# Copper-transporting ATPase PAA1 (LOC100284630) in Zea mays [B6TVS8]

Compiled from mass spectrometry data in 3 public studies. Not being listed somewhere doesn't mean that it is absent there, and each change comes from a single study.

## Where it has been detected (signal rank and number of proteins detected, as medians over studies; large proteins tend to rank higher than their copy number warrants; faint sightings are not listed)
- leaf (Zea mays with Bipolaris maydis)	no. 180 of 680 (1 study)
- leaf	no. 990 of 1700 (1 study)

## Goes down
- RuBisCO-depleted leaf extracts of maize inbred B73 | drought (10 days) vs well-watered, in inbred B73 | 2.3x (n=3)